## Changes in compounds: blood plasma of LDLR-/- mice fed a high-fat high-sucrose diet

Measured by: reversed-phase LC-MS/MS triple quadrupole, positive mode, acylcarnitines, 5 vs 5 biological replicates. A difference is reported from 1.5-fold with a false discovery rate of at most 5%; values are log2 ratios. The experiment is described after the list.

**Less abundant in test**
Name,Log2 fold change,Consistent replicates,q
CAR 16:0;OH,-1.5,5/5,0.002
CAR 8:1,-1.4,5/5,0.002
CAR 14:0;OH,-1.3,5/5,0.002
CAR 12:0;OH,-1.3,5/5,0.002
CAR 16:1,-1.1,5/5,0.005
CAR 20:1,-1.1,5/5,0.002
CAR 20:3,-0.9,5/5,0.002
CAR 18:0,-0.8,5/5,0.002
CAR 16:0,-0.8,5/5,0.006
CAR 14:0,-0.8,5/5,0.02
CAR 20:2,-0.8,5/5,0.007
CAR 18:2;OH,-0.7,5/5,0.02
CAR 12:0,-0.7,5/5,0.03

The comparison: caloric restriction vs no restriction. LDL receptor knockout mice were fed a high-fat, high-sucrose diet, either freely or with calories restricted to reproduce the weight loss caused by conjugated linoleic acid. Plasma acylcarnitines were compared between the two groups. Acylcarnitines carry fatty acids into mitochondria for beta-oxidation, and their plasma levels reflect fat oxidation and fuel supply.

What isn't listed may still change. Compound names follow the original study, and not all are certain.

The decreases fall on long-chain acylcarnitines, including the hydroxylated C12 to C16 species that arise partway through beta-oxidation, and on CAR 8:1. Free carnitine and acetylcarnitine are not among the changed species. Restricted mice often eat their ration quickly and then fast, so how long before sampling they last ate can affect these levels.